**Yersinia pestis Probable cytosol aminopeptidase (pepA)**

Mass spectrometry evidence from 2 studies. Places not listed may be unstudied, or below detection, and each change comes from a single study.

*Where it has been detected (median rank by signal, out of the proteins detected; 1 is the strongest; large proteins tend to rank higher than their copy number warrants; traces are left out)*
flea proventriculus (Yersinia pestis with Xenopsylla cheopis)  no. 290 of 1300 (1 study)
cultured cells  no. 450 of 1600 (1 study)

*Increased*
hdfR deletion vs wild type, grown at 37 °C — Yersinia pestis KIM10+ grown in LB broth at 37 °C to mid-exponential phase — 30-fold (n=5)